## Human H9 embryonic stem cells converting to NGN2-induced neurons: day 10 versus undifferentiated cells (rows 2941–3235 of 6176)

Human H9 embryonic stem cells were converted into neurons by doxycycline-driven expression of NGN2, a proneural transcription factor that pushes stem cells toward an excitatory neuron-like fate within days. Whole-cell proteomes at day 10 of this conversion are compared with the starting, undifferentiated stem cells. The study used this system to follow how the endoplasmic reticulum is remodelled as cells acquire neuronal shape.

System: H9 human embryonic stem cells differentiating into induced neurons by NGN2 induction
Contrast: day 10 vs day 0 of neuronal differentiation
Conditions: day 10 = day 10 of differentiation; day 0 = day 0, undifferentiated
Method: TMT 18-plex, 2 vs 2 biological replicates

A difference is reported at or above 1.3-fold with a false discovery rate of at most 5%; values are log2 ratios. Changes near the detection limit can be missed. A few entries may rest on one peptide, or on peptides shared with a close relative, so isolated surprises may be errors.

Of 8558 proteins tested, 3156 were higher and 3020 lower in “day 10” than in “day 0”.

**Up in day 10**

| Gene | Log2 fold change |
| --- | --- |
| AKR1B1 | +1.2 |
| CDAN1 | +1.2 |
| WDR17 | +1.2 |
| AKR1A1 | +1.2 |
| UBE2Q2 | +1.2 |
| ETHE1 | +1.2 |
| PBX2 | +1.2 |
| TXN2 | +1.2 |
| NUMBL | +1.2 |
| GLI3 | +1.2 |
| COMMD5 | +1.2 |
| DGUOK | +1.2 |
| KDM4B | +1.2 |
| NAV1 | +1.2 |
| ZC3HAV1L | +1.2 |
| GPSM2 | +1.2 |
| FRMD4A | +1.2 |
| PANX1 | +1.2 |
| SLC38A10 | +1.2 |
| CCDC85C | +1.2 |
| DAGLA | +1.2 |
| NFATC3 | +1.2 |
| PSME1 | +1.2 |
| HNRNPUL2 | +1.2 |
| SLC25A11 | +1.2 |
| DLGAP4 | +1.2 |
| SH3GLB2 | +1.2 |
| ZFYVE16 | +1.2 |
| SVBP | +1.2 |
| AGFG2 | +1.2 |
| PIN1 | +1.2 |
| YIF1A | +1.2 |
| CEP170 | +1.1 |
| RNPEPL1 | +1.1 |
| GSK3A | +1.1 |
| SYNRG | +1.1 |
| SEMA6C | +1.1 |
| XPC | +1.1 |
| DENND5A | +1.1 |
| DUS4L-BCAP29 | +1.1 |
| EMILIN1 | +1.1 |
| ATP6V0D1 | +1.1 |
| CTSL | +1.1 |
| PGM1 | +1.1 |
| PIK3CA | +1.1 |
| OSBPL8 | +1.1 |
| UBQLN4 | +1.1 |
| GPATCH11 | +1.1 |
| HTD2 | +1.1 |
| EFNB3 | +1.1 |
| GSTM4 | +1.1 |
| PTGR1 | +1.1 |
| RBSN | +1.1 |
| MTHFSD | +1.1 |
| CCDC91 | +1.1 |
| PRKAA1 | +1.1 |
| ACADM | +1.1 |
| KCNT1 | +1.1 |
| TTC33 | +1.1 |
| CADM4 | +1.1 |
| SZT2 | +1.1 |
| TBC1D2B | +1.1 |
| PPP6C | +1.1 |
| SGSH | +1.1 |
| ZNF641 | +1.1 |
| NDUFV3 | +1.1 |
| CAMLG | +1.1 |
| NFKB1 | +1.1 |
| MACROD1 | +1.1 |
| POGLUT1 | +1.1 |
| LAMP2 | +1.1 |
| WDR13 | +1.1 |
| PAM | +1.1 |
| GSTM1 | +1.1 |
| CMTR2 | +1.1 |
| NIN | +1.1 |
| CYB5R3 | +1.1 |
| PACS1 | +1.1 |
| MCC | +1.1 |
| FAM20B | +1.1 |
| RPS6KA5 | +1.1 |
| ANGPTL2 | +1.1 |
| TSEN34 | +1.1 |
| LRCH4 | +1.1 |
| TMEM9B | +1.1 |
| KCTD17 | +1.1 |
| RNF146 | +1.1 |
| EFCAB7 | +1.1 |
| DYNC1H1 | +1.1 |
| SH2B1 | +1.1 |
| RMDN1 | +1.1 |
| VPS8 | +1.1 |
| BCDIN3D | +1.1 |
| IFT27 | +1.1 |
| PPIP5K1 | +1.1 |
| AASDHPPT | +1.1 |
| NEK1 | +1.1 |
| IMPA1 | +1.1 |
| RNFT2 | +1.1 |
| PAK5 | +1.1 |
| NT5DC3 | +1.1 |
| RTL8A | +1.1 |
| ERH | +1.1 |
| RUSC2 | +1.1 |
| PHETA1 | +1.1 |
| ABCB10 | +1.1 |
| NDUFS8 | +1.1 |
| NDFIP1 | +1.1 |
| PPM1E | +1.1 |
| VPS11 | +1.1 |
| WDTC1 | +1.1 |
| SLFN5 | +1.1 |
| COMMD7 | +1.1 |
| NECTIN3 | +1.1 |
| GANC | +1.1 |
| PPP3CB | +1.1 |
| NFYC | +1.1 |
| FAM114A2 | +1.1 |
| SLC25A13 | +1.1 |
| FHIP1B | +1.1 |
| RYR1 | +1.1 |
| AKAP7 | +1.1 |
| CAMK2B | +1.1 |
| ANO6 | +1.1 |
| LYPLAL1 | +1.1 |
| SDHAF2 | +1.1 |
| PPTC7 | +1.1 |
| HACD3 | +1.1 |
| BCAT2 | +1.1 |
| BRMS1L | +1.1 |
| RAB30 | +1.1 |
| KMT2E | +1.1 |
| DCTN4 | +1.1 |
| PSTPIP2 | +1.1 |
| SLC35E2B | +1.1 |
| SPIRE1 | +1.1 |
| MEAK7 | +1.1 |
| SSH2 | +1.1 |
| NAGA | +1.1 |
| NCOA6 | +1.1 |
| RCN2 | +1.1 |
| VPS13C | +1.1 |
| IRGQ | +1.1 |
| VBP1 | +1.1 |
| CDK17 | +1.1 |
| SH3BP5L | +1.1 |
| DOLPP1 | +1.1 |

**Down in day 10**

| Symbol | Log2 fold change |
| --- | --- |
| BRPF3 | -1.1 |
| N4BP2L1 | -1.1 |
| NAA25 | -1.1 |
| PSME3 | -1.1 |
| SKP2 | -1.1 |
| INO80C | -1.1 |
| MCMBP | -1.1 |
| DCAF4 | -1.1 |
| PABPC1 | -1.1 |
| DDX20 | -1.1 |
| PGAM5 | -1.1 |
| NASP | -1.1 |
| PREX2 | -1.1 |
| EHMT2 | -1.1 |
| ARFIP2 | -1.1 |
| RBM28 | -1.0 |
| TOMM34 | -1.0 |
| PPIG | -1.0 |
| RPL3 | -1.0 |
| RPS14 | -1.0 |
| RAB3IL1 | -1.0 |
| NUDT5 | -1.0 |
| EIF4B | -1.0 |
| HNRNPF | -1.0 |
| PKNOX1 | -1.0 |
| NACA | -1.0 |
| EEF1G | -1.0 |
| ANO9 | -1.0 |
| MTREX | -1.0 |
| TRMT10C | -1.0 |
| TAF6 | -1.0 |
| GTF2H1 | -1.0 |
| TKT | -1.0 |
| SORBS3 | -1.0 |
| ZFP36L1 | -1.0 |
| XRN2 | -1.0 |
| ALG1 | -1.0 |
| MRPS9 | -1.0 |
| TRPC4AP | -1.0 |
| METTL21A | -1.0 |
| RPS13 | -1.0 |
| PRDM5 | -1.0 |
| REV1 | -1.0 |
| GNG12 | -1.0 |
| RPL13 | -1.0 |
| RNF169 | -1.0 |
| SNX10 | -1.0 |
| STX6 | -1.0 |
| RASIP1 | -1.0 |
| RPL13A | -1.0 |
| PABPC4L | -1.0 |
| SMARCD2 | -1.0 |
| CPAP | -1.0 |
| SPEG | -1.0 |
| MCM5 | -1.0 |
| RPS3 | -1.0 |
| FASTKD5 | -1.0 |
| ABRACL | -1.0 |
| ARID3B | -1.0 |
| RPS6 | -1.0 |
| ARHGEF40 | -1.0 |
| DDX5 | -1.0 |
| ICA1 | -1.0 |
| CEP131 | -1.0 |
| CWC22 | -1.0 |
| FBXO30 | -1.0 |
| ALKBH2 | -1.0 |
| RPL15 | -1.0 |
| HEBP1 | -1.0 |
| TMEM129 | -1.0 |
| PAICS | -1.0 |
| KLHL18 | -1.0 |
| LLPH | -1.0 |
| PJA1 | -1.0 |
| AMD1 | -1.0 |
| RPL7 | -1.0 |
| USP1 | -1.0 |
| EIF2AK2 | -1.0 |
| PMM2 | -1.0 |
| KCTD3 | -1.0 |
| CHPF | -1.0 |
| LIMD1 | -1.0 |
| ENO1 | -1.0 |
| UPF3B | -1.0 |
| BAZ2A | -1.0 |
| MTDH | -1.0 |
| NAA15 | -1.0 |
| POLD3 | -1.0 |
| BOLA2 | -1.0 |
| PRPF40A | -1.0 |
| MCM7 | -1.0 |
| EEF2 | -1.0 |
| DNAJB12 | -1.0 |
| ST6GALNAC3 | -1.0 |
| RPL18 | -1.0 |
| RPAP2 | -1.0 |
| RASAL2 | -1.0 |
| NCCRP1 | -1.0 |
| GEMIN8 | -1.0 |
| PWWP2A | -1.0 |
| RIOX2 | -1.0 |
| CKAP2 | -1.0 |
| MTG2 | -1.0 |
| FIGNL1 | -1.0 |
| EIF3CL | -1.0 |
| FANCI | -1.0 |
| SLC25A39 | -1.0 |
| PELP1 | -1.0 |
| PNMA8A | -1.0 |
| NEPRO | -1.0 |
| YJU2 | -1.0 |
| ZMYND8 | -1.0 |
| MED11 | -1.0 |
| MYO19 | -1.0 |
| USP32 | -1.0 |
| TMEM214 | -1.0 |
| MTO1 | -1.0 |
| RPS17 | -1.0 |
| KNTC1 | -1.0 |
| POLR1C | -1.0 |
| CCNA2 | -1.0 |
| BCL9L | -1.0 |
| DIPK2A | -1.0 |
| FMNL1 | -1.0 |
| SIRT5 | -1.0 |
| KLHL21 | -1.0 |
| DIDO1 | -1.0 |
| ACIN1 | -1.0 |
| CLNS1A | -1.0 |
| VRK2 | -1.0 |
| RYBP | -1.0 |
| NUDCD1 | -1.0 |
| TOPORS | -1.0 |
| EPG5 | -1.0 |
| RBMS1 | -1.0 |
| LNX2 | -1.0 |
| ZNF770 | -1.0 |
| COCH | -1.0 |
| RARS1 | -1.0 |
| FEM1C | -1.0 |
| SLIRP | -1.0 |
| NUP93 | -1.0 |
| CDC37L1 | -1.0 |
| CDC14B | -1.0 |
| EIF5A | -1.0 |
| UIMC1 | -1.0 |
| NAA16 | -1.0 |
| CEP192 | -1.0 |